SHexCer 18:0;O2/24:1

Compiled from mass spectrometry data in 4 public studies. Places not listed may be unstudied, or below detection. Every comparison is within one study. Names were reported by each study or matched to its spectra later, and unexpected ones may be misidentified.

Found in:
- basal ganglia (Mus musculus)	2 studies
- cerebellum (Mus musculus)	2 studies
- hypothalamus (Mus musculus)	2 studies
- medulla (Mus musculus)	2 studies
- midbrain (Mus musculus)	2 studies
- pons (Mus musculus)	2 studies
- thalamus (Mus musculus)	2 studies
- superior frontal white matter (Homo sapiens)	1 study
- superior parietal grey matter (Homo sapiens)	1 study
- superior parietal white matter (Homo sapiens)	1 study
- cortical neurons (Mus musculus)	1 study
- cerebral cortex (Mus musculus)	1 study
- hippocampus (Mus musculus)	1 study
- olfactory bulb (Mus musculus)	1 study

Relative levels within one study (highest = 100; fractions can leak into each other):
- Mus musculus: medulla 100, pons 94, cerebellum 66, thalamus 62, down to hippocampus 14

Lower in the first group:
- postmortem superior frontal white matter of human brain | FTD with GRN mutation vs controls | 2.6-fold (n=6)

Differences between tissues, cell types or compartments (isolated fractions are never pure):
- brain regions of 92-week-old wild-type C57BL/6N mice | cerebellum vs cerebral cortex | 2.6-fold higher (n=16)